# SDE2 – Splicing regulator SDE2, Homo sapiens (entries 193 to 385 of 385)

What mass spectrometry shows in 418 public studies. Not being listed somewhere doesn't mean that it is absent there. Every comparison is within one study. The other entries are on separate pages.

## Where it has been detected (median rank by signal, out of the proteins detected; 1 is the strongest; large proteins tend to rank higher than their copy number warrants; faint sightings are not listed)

  valve interstitial cells: rank 4200 of 7600 (1 study)
  A2780 cells: rank 4200 of 7600 (2 studies, 4200 to 4300)
  Mono-Mac-6 cells: rank 3800 of 6000 (1 study)
  MCF7 and T47D cells: rank 4200 of 7400 (1 study)
  head and neck squamous cell carcinoma tumor: rank 4700 of 9200 (1 study)
  NB1 cells: rank 4400 of 8300 (2 studies, 3400 to 5500)
  NCI-H1975 cells: rank 4400 of 7900 (1 study)
  glioblastoma cells: rank 4600 of 8700 (2 studies, 3500 to 5600)
  SKOV3-IP1 cells: rank 3900 of 6300 (1 study)
  HUVEC-CS cells: rank 3800 of 5900 (1 study)
  SK-MEL-2 cells: rank 4000 of 6600 (1 study)
  lentoid bodies: rank 4600 of 8700 (1 study)
  Caco-2 cells (Homo sapiens with Severe acute respiratory syndrome coronavirus 2): rank 3900 of 6100 (2 studies, 3000 to 4800)
  dermal fibroblasts: rank 3800 of 5900 (1 study)
  iPSC-derived cardiomyocytes: rank 4600 of 8600 (2 studies, 3800 to 5400)
  OECM-1 cells: rank 4100 of 6700 (1 study)
  Ramos cells: rank 3700 of 5400 (2 studies, 2900 to 4400)
  NCI-H2030 cells: rank 4400 of 7900 (1 study)
  mammary xenograft tumor (Homo sapiens with Mus musculus): rank 4500 of 8100 (1 study)
  MEG-01 cells: rank 4300 of 7300 (2 studies, 3400 to 5200)
  HPAC cells: rank 3900 of 6100 (1 study)
  ME-1 cells: rank 3800 of 5800 (1 study)
  neural progenitor cells: rank 4300 of 7500 (2 studies, 4000 to 4600)
  MCF-7 cells: rank 4400 of 7800 (9 studies, middle half 4000 to 4600)
  Calu-3 cells (Homo sapiens with Severe acute respiratory syndrome coronavirus 2): rank 4400 of 7400 (3 studies, 3800 to 4600)
  1BR3-hTERT cells: rank 4400 of 7400 (1 study)
  HT-29 cells: rank 4600 of 8300 (4 studies, 1700 to 5000)
  HEL92.1.7 cells: rank 3900 of 5800 (1 study)
  SW1990 cells: rank 4300 of 7000 (1 study)
  AC16 cells: rank 4100 of 6500 (2 studies, 4000 to 4200)
  1321N1 cells: rank 5300 of 11000 (1 study)
  LNCaP cells: rank 4100 of 6300 (3 studies, 4100 to 4300)
  ML-2 cells: rank 3900 of 5800 (1 study)
  articular chondrocytes: rank 4400 of 7200 (1 study)
  granulosa cells: rank 3900 of 5700 (1 study)
  Calu-3 cells: rank 4500 of 7400 (2 studies, 4400 to 4500)
  peripheral blood leukemia cells: rank 3900 of 5500 (1 study)
  GP2d cells: rank 4300 of 6700 (1 study)
  SW1463 cells: rank 4800 of 8600 (1 study)
  MM6 cells: rank 4000 of 5900 (1 study)
  GAMG cells: rank 4500 of 7400 (1 study)
  urothelial cells: rank 4600 of 7500 (1 study)
  iPSC-derived neural cells: rank 4800 of 8300 (1 study)
  UT-7 cells: rank 4000 of 5900 (1 study)
  CD8+ CAR-T cells: rank 4200 of 6400 (1 study)
  hTERT RPE-1 cells: rank 4700 of 7800 (2 studies, 4100 to 5300)
  urothelial cells (Homo sapiens with BK polyomavirus): rank 4600 of 7500 (1 study)
  kidney tubular epithelial cells: rank 5100 of 9200 (1 study)
  THP-1 macrophages (Homo sapiens with Vaccinia virus): rank 4600 of 7200 (1 study)
  LPS141 cells: rank 4400 of 6600 (1 study)
  fibroblasts: rank 4600 of 7200 (2 studies, 4500 to 4600)
  U1 cells (Homo sapiens with Human immunodeficiency virus 1): rank 4300 of 6400 (1 study)
  iPSC-derived microglia: rank 4300 of 6500 (1 study)
  BT-20 cells: rank 4900 of 8100 (1 study)
  retinal pigment epithelium: rank 4700 of 7100 (1 study)
  TIG-3 cells: rank 4500 of 6700 (1 study)
  Hep3B2.1-7 cells: rank 4500 of 6600 (1 study)
  OPM-2 cells: rank 5100 of 8100 (1 study)
  HUVEC: rank 5300 of 8900 (2 studies, 5200 to 5500)
  Huh7 cells (Homo sapiens with MERS coronavirus): rank 4700 of 6900 (1 study)
  N/TERT-1 keratinocytes: rank 4700 of 6900 (1 study)
  LP-1 cells: rank 5100 of 8100 (1 study)
  SaOS-2 cells: rank 4800 of 7000 (1 study)
  pancreatic neuroendocrine neoplasm: rank 4800 of 7000 (1 study)
  renal proximal tubular epithelial cells (Homo sapiens with BK polyomavirus): rank 5000 of 7500 (1 study)
  metastatic pancreatic ductal adenocarcinoma tumor: rank 4800 of 7000 (1 study)
  liver: rank 4900 of 7000 (3 studies, 3600 to 5100)
  PSN1 cells: rank 5500 of 8900 (1 study)
  EA.hy926 cells: rank 5200 of 7900 (2 studies, 4700 to 5800)
  ARPE-19 cells: rank 5400 of 8300 (1 study)
  renal proximal tubular epithelial cells: rank 5100 of 7500 (1 study)
  HFFF-TERT fibroblasts (Homo sapiens with human cytomegalovirus): rank 5100 of 7300 (1 study)
  COR-L24 cells: rank 5500 of 8500 (1 study)
  aortic endothelial cells: rank 5600 of 8600 (1 study)
  induced neurons: rank 5300 of 7600 (3 studies, 3300 to 6300)
  iPSC-derived neuronal cells: rank 5300 of 7600 (1 study)
  brain endothelial cells: rank 5700 of 8500 (1 study)
  lung endothelial cells: rank 5800 of 8500 (1 study)
  liver endothelial cells: rank 5900 of 8400 (1 study)

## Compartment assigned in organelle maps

  nucleus: NCI-H1568 cells, NCI-H1975 cells, NCI-H2009 cells, NCI-H727 cells, Flp-In 293 cells, U2OS cells

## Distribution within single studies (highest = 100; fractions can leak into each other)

  haematopoietic and lymphoid cancer cell lines 100, autonomic ganglia cancer cell lines 92, upper aerodigestive tract cancer cell lines 67, liver cancer cell lines 64, down to thyroid cancer cells 30
  SUM149PT cells 100, HCC38 cells 91, BT-20 cells 74, CAL-51 cells 68, down to T47D cells 56
  induced pluripotent stem cells 100, embryoid bodies 95, foreskin fibroblasts 53
  KG-1a cells 100, KG-1 cells 90, SIG-M5 cells 86, NB4 cells 80, down to MOLM-13 cells 34
  KYSE-270 cells 100, TT cells 97, SU.86.86 cells 84, COR-L24 cells 50
  HEK293T cells 100, HCT116 cells 68, U2OS cells 52, RPE1 cells 42
  PH5CH hepatocytes 100, Huh7 cells 97, HuH-6 cells 94, Hep3B cells 88, down to PLC/PRF/5 cells 40
  Jurkat cells 100, K562 cells 74, A431 cells 67, LPS141 cells 58, down to MCF7 cells 40
  PANC-1 cells 100, MIA PaCa-2 cells 92, Panc 10.05 cells 92, AsPC-1 cells 60, down to SW1990 cells 43
  PH5CM-LTb1 cells 100, PH5CH-LTm cells 97, PH5CH cells 80, Huh7 cells 78, down to PLC/PRF/5 cells 32

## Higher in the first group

  dBET6-resistant vs parental [human A1847 ovarian cancer cells]: 1.9x (n=4)
  thalidomide-degrader-resistant vs parental [human A1847 ovarian cancer cells]: 2.1x (n=4)
  NS1 G184R vs NS1 G184 virus (F103/M106 background) [human A549 cells]: 2.6x (n=6)
  NS1 G184R vs NS1 G184 virus (dsRNA-binding mutant, F103/M106 background) [human A549 cells]: 2.2x (n=6)
  neoplastic parenchyma vs histologically healthy acinar parenchyma [microdissected parenchymal regions of pancreas from pancreatic ductal adenocarcinoma patients]: 4.4x (n=9)
  HSV-1 infection 72 h vs 0 h [human gingival fibroblasts cultured in vitro]: 1.7x (n=3)
  MG132 vs untreated, in Tim8b knockout [human HEK293 cells]: 1.8x (n=3)
  MG132 vs DMSO in complete medium [human HEK293T cells]: 2.2x (n=4)
  MG132 vs DMSO in cysteine-free medium [human HEK293T cells]: 1.6x (n=4)
  cysteine-free vs cysteine-containing medium, LRRC58 siRNA [human HEK293T cells]: 1.6x (n=3)
  MG132 (from 2 h after infection) vs no MG132, in vaccinia virus infection at 12 h [human HFFF-TERT fibroblasts]: 1.9x (n=3)
  MVA infection with cytosine arabinoside (18 h) vs mock-infected [human HFFF-TERT telomerase-immortalised foreskin fibroblasts]: 1.4x (n=2)
  Torin2 (24 h) vs DMSO [human HMC3 microglial cells]: 1.7x (n=3)
  elesclomol with CuCl2 vs vehicle (DMSO) [human HT-1080 fibrosarcoma cells]: 1.8x (n=3)
  8 uM Bortezomib (4 h) vs untreated, proliferative cells [human IMR90 lung fibroblasts]: 1.6x (n=4)
  8 uM Bortezomib (4 h) vs untreated, senescent cells [human IMR90 lung fibroblasts]: 1.7x (n=4)
  iPSC 201B7 vs parental dermal fibroblasts [human induced pluripotent stem cells 201B7 vs human dermal fibroblasts HDF1388 in culture]: 3.5x (n=3)
  day 4 of differentiation vs day 0 iPSCs [human Ff-I01 iPSCs differentiated into hepatocyte-like cells in 2D culture]: 1.4x (n=2)
  LIN28A shRNA knockdown vs scrambled shRNA [human imatinib-resistant ImR K562 cells transduced with shRNA]: 1.9x (n=3)
  PUM2 siRNA vs non-targeting siRNA [human KGN granulosa tumor cells]: 1.6x (n=3)
  FGF2 (24 h) vs control [human MCF-7 breast cancer cells]: 1.7x (n=3)
  Zika virus Pf13 (48 h) vs mock-infected [human primary myoblasts from quadriceps muscle]: quantified only in Pf13 48 h (n=3)
  100 nM carfilzomib (4 h) vs DMSO [human OPM2 multiple myeloma cells]: 1.4x (n=3)
  3 nM carfilzomib (16 h) vs DMSO [human OPM2 multiple myeloma cells]: 1.8x (n=3)
  12 h after enzymatic dissociation vs undissociated monolayer [human induced pluripotent stem cell-derived retinal pigment epithelium monolayers]: 1.5x (n=3)
  VZV infection (22 h) vs uninfected [human SK-N-BE2 neuroblastoma cells]: 1.6x (n=4)
  acidic pH 6.4 vs pH 7.4, both in hypoxia [human SW1222 colorectal cancer cells]: 1.7x (n=3)

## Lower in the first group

  6 Gy irradiation (48 h) vs untreated, in PBRM1 knockout cells [human 1BR3-hTERT immortalized fibroblasts]: 1.5x (n=2)
  22Rv1 prostate cancer cells vs benign RWPE-1 cells, both in MEM [human 22Rv1 prostate cancer cells vs human RWPE-1 benign prostate epithelial cells]: 2.1x (n=3)
  vemurafenib (24 h) vs untreated [human A375 melanoma cells]: 1.6x (n=3)
  PR8 virus with NS1 F103/M106 infection vs mock [human A549 cells]: 1.7x (n=6)
  SARS-CoV-2 infection (24 h) vs mock [human A549-ACE2 cells]: 1.7x (n=4)
  doxycycline-induced EWSR1-FLI1 knockdown vs untreated [human A673 Ewing sarcoma cells with doxycycline-inducible EWSR1-FLI1 shRNA]: 1.6x (n=3)
  EBV infection (4 days) vs uninfected [primary B cells isolated from human peripheral blood and cultured]: 1.8x (n=3)
  EBV infection (7 days) vs uninfected [primary B cells isolated from human peripheral blood and cultured]: 2.1x (n=3)
  EBV infection (14 days) vs uninfected [primary B cells isolated from human peripheral blood and cultured]: 1.9x (n=3)
  EBV infection (28 days) vs uninfected [primary B cells isolated from human peripheral blood and cultured]: 1.8x (n=3)
  prototypic OROV BeAn infection vs mock [brain organoids derived from human induced pluripotent stem cells]: quantified only in Mock (n=3)
  novel reassortant OROV infection vs mock [brain organoids derived from human induced pluripotent stem cells]: quantified only in Mock (n=3)
  cortical organoids (IDMA medium) vs undifferentiated iPSCs [10-week cortical organoids differentiated from human induced pluripotent stem cells vs human induced pluripotent stem cells (UCLiOO017-A-1 line)]: 4.3x (n=3)
  covalent PIN1 inhibitor CL41 vs DMSO [cultured human cells]: 1.4x (n=2)
  doxycycline-induced EWSR1-FLI1 knockdown vs untreated [human EW-7 Ewing sarcoma cells with doxycycline-inducible EWSR1-FLI1 shRNA]: 2.5x (n=3)
  BI03058451 (1 µM, 24 h) vs DMSO [human HEK293 cells]: 1.7x (n=3)
  cycloheximide (100 µg/ml, 24 h) vs DMSO [human HEK293 cells]: 1.6x (n=3)
  CC-885 (1 µM, 24 h) vs DMSO [human HEK293 cells]: 1.6x (n=3)
  14 days on 2D polystyrene vs day 0 [CD34-positive hematopoietic stem cells from mobilized peripheral blood of healthy donors, expanded in vitro]: 2x (n=4)
  14 days on 3D PDMS scaffolds vs day 0 [CD34-positive hematopoietic stem cells from mobilized peripheral blood of healthy donors, expanded in vitro]: 1.8x (n=4)
  Zika virus infection vs mock, in empty-vector control cells [human Huh7.5 hepatoma cells transduced with lentivirus]: 5.2x (n=4)
  replicative senescent vs proliferative, both ATP-supplemented [NP-40-soluble fraction of human IMR90 lung fibroblasts]: 1.9x (n=4)
  Inflachromene (5 days) vs untreated [proliferative early-passage human IMR90 lung fibroblasts]: 1.7x (n=3)
  induced hepatocytes vs iPSCs, both control [induced hepatocytes differentiated from human iPSCs in culture vs human induced pluripotent stem cells]: 1.8x (n=5)
  day 4 vs day 0 of neuronal differentiation [H9 human embryonic stem cells differentiating into induced neurons by NGN2 induction]: 1.4x (n=2)
  day 6 vs day 0 of neuronal differentiation [H9 human embryonic stem cells differentiating into induced neurons by NGN2 induction]: 1.3x (n=2)
  day 8 vs day 0 of neuronal differentiation [H9 human embryonic stem cells differentiating into induced neurons by NGN2 induction]: 1.5x (n=2)
  day 10 vs day 0 of neuronal differentiation [H9 human embryonic stem cells differentiating into induced neurons by NGN2 induction]: 1.8x (n=2)
  day 12 vs day 0 of neuronal differentiation [H9 human embryonic stem cells differentiating into induced neurons by NGN2 induction]: 1.3x (n=2)
  day 7 of neuronal induction vs undifferentiated iPSCs [human iPSC-derived cells carrying doxycycline-inducible NGN2, cultured feeder-free]: 2.1x (n=3)
  day 14 of neuronal induction vs undifferentiated iPSCs [human iPSC-derived cells carrying doxycycline-inducible NGN2, cultured feeder-free]: 2.6x (n=3)
  day 60 vs day 5 of maturation, cTnC D65A mutant [human iPSC-derived cardiomyocytes]: quantified only in D65A day 5 (n=3)
  day 17 of differentiation vs day 0 [human induced pluripotent stem cells differentiated into keratinocytes in culture]: 2.1x (n=5)
  day 21 of differentiation vs day 0 iPSCs [human Ff-I01 iPSCs differentiated into hepatocyte-like cells in 2D culture]: 1.9x (n=3)
  LNCaP prostate cancer cells vs benign RWPE-1 cells, both in MEM [human LNCaP prostate cancer cells vs human RWPE-1 benign prostate epithelial cells]: 1.9x (n=3)
  palbociclib (7 days) vs DMSO, in serum-containing medium [human MDA-MB-231 breast cancer cells]: 1.8x (n=2)
  palbociclib (7 days) vs DMSO, serum-free medium for the last 24 h [human MDA-MB-231 breast cancer cells]: 1.6x (n=3)
  100 nM crenolanib vs DMSO control [human MOLM-14 acute myeloid leukemia cells]: 1.5x (n=3)
  metformin vs no metformin, both with IFN-gamma [human monocyte-derived macrophages]: 2.3x (n=8)
  RMC-7977 (168 h) vs DMSO [human PANC-1 pancreatic cancer cells]: 1.6x (n=3)
  PC3 prostate cancer cells vs benign RWPE-1 cells, both in MEM [human PC3 prostate cancer cells vs human RWPE-1 benign prostate epithelial cells]: 3x (n=3)
  day 3 vs day 0 of neuronal induction, 2D culture [human ReNcell neural stem cells differentiated into neurons]: 1.5x (n=2)
  day 8 vs day 0 of neuronal induction, 2D culture [human ReNcell neural stem cells differentiated into neurons]: 1.6x (n=2)
  day 18 vs day 0 of neuronal induction, 2D culture [human ReNcell neural stem cells differentiated into neurons]: 1.5x (n=2)
  day 18 vs day 0 of neuronal induction, 3D culture [human ReNcell neural stem cells differentiated into neurons]: 2x (n=2)
  FT671 vs DMSO, undifferentiated [human SH-SY5Y neuroblastoma cells]: 1.8x (n=3)
  differentiation for 10 days vs undifferentiated, wild type [human SH-SY5Y neuroblastoma cells]: 1.7x (n=3)
  hypoxia vs normoxia, both at pH 7.4 [human SW1222 colorectal cancer cells]: 2.5x (n=3)
  MVA infection (12 h) vs mock-infected (12 h) [PMA-differentiated human THP-1 macrophages]: 1.4x (n=2)
  H2O2 (60 min) vs untreated [chromatin fraction of human U2OS cells]: 2.9x (n=4)
  DON vs untreated [human U937 promonocytic cells]: 1.4x (n=3)
  DON plus prostratin vs untreated [human U937 promonocytic cells]: 1.4x (n=3)

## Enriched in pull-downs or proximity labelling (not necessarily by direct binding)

  BRD9-TurboID vs mCherry-TurboID control [streptavidin pull-downs of biotinylated proteins from human A549 cells expressing BRD9-TurboID vs streptavidin pull-downs of biotinylated proteins from human A549 cells expressing mCherry-TurboID]: quantified only in BRD9 untreated (n=3)
  full-length RNPS1-TurboID vs NLS-TurboID control [streptavidin pull-downs of biotinylated proteins from human HEK293 Flp-In T-REx cells expressing FLAG-TurboID constructs]: quantified only in RNPS1 full-length (n=4)
  RNPS1 C-terminal deletion-TurboID vs NLS-TurboID control [streptavidin pull-downs of biotinylated proteins from human HEK293 Flp-In T-REx cells expressing FLAG-TurboID constructs]: quantified only in RNPS1 DelC (n=4)
  RNPS1 RRM-TurboID vs NLS-TurboID control [streptavidin pull-downs of biotinylated proteins from human HEK293 Flp-In T-REx cells expressing FLAG-TurboID constructs]: quantified only in RNPS1 RRM (n=4)
  EHMT2-BirA*Flag pull-down vs BirA*Flag alone [streptavidin pull-downs from human HEK293 cells]: 6.1x (n=3)
  tLT330-BirA*Flag pull-down vs BirA*Flag alone [streptavidin pull-downs from human HEK293 cells]: 3.3x (n=3)
  TurboID-FOXQ1 pull-down vs TurboID alone [streptavidin pull-downs from human HEK293T cells expressing TurboID, treated with biotin]: 6.6x (n=4)
  Af1521 beads vs empty beads, with wild-type PARP14 expressed [Af1521 macrodomain pull-downs from human HEK293T cells expressing YFP-PARP14 vs empty control-bead pull-downs from human HEK293T cells expressing YFP-PARP14]: quantified only in WT Af1521 (n=5, technical repeats)
  Af1521 beads vs empty beads, with macrodomain 1 mutant PARP14 expressed [Af1521 macrodomain pull-downs from human HEK293T cells expressing YFP-PARP14 vs empty control-bead pull-downs from human HEK293T cells expressing YFP-PARP14]: quantified only in MD1 Af1521 (n=5, technical repeats)
  MYB ChIP vs IgG ChIP, both dTAG-treated [ChIP pull-downs of crosslinked chromatin from human Jurkat cells]: quantified only in dTAG MYB (n=4)
  TurboID-PML wild type vs TurboID alone [streptavidin pull-downs from human U2OS cell lines stably expressing TurboID constructs]: quantified only in PML WT (n=3)
  TurboID-Δ133p53α pull-down vs TurboID alone [streptavidin pull-downs from human U2OS Flp-In T-REx cells expressing TurboID fusions, induced with tetracycline for 24 h]: quantified only in Δ133p53α (n=3)
  TurboID-Δ40p53α pull-down vs TurboID alone [streptavidin pull-downs from human U2OS Flp-In T-REx cells expressing TurboID fusions, induced with tetracycline for 24 h]: quantified only in Δ40p53α (n=3)

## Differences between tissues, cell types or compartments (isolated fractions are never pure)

  fibroblasts vs iPSCs [Homo sapiens]: 1.9x lower (n=3)
  foreskin fibroblasts vs H9 embryonic stem cells [Homo sapiens]: 1.4x lower (n=3)
  foreskin fibroblasts vs HS980 embryonic stem cells [Homo sapiens]: 1.5x lower (n=3)
  nuclear vs cytoplasmic fraction, mock-infected [Homo sapiens foreskin fibroblasts]: 3.4x higher (n=3)
  nuclear fraction vs cytoplasmic fraction [Homo sapiens HEK293F cells]: 6.5x higher (n=4)
  HLE cells vs PH5CH hepatocytes [Homo sapiens]: 1.7x lower (n=3)

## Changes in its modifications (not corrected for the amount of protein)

  S266 phosphorylation (Q6IQ49): cisplatin for 24 h vs untreated, V5 control cells [human OVCAR5 ovarian cancer cells]: 2.2x lower (n=4)
  S266 phosphorylation (Q6IQ49): cisplatin for 24 h vs untreated, V5-CT45 cells [human OVCAR5 ovarian cancer cells]: 2.4x lower (n=4)
  S278 phosphorylation (Q6IQ49): okadaic acid vs untreated [human retinal pigment epithelial cells]: 1.4x lower (n=3)
  S278 phosphorylation (Q6IQ49): DYRK1B-SFB overexpression (doxycycline, 36 h) vs DYRK1B control line [human RPE1 epithelial cells]: 1.6x lower (n=2)
  S278 phosphorylation (Q6IQ49): DYRK1A(WT)-SFB overexpression vs parental [human RPE-1 retinal pigment epithelial cells]: 1.3x lower (n=4)